**coaD (Phosphopantetheine adenylyltransferase), Clostridioides difficile**

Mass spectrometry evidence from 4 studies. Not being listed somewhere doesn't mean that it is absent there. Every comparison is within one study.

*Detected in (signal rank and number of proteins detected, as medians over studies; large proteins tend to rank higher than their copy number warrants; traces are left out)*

cultured cells: no. 730 of 1600 (3 studies, 680 to 1100)
cultured cells (Clostridioides difficile with Agathobacter rectalis): no. 840 of 1700 (1 study)

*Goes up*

Clostridioides difficile ATCC 9689 cells grown in RCM medium in a transwell bottom chamber | co-culture with Bifidobacterium longum (separated by transwell membrane, 10 h) vs monoculture | 1.7× (n=4)
Clostridioides difficile 630 grown anaerobically in mGAM medium | co-culture with Agathobacter rectalis vs mono-culture | 1.5× (n=4)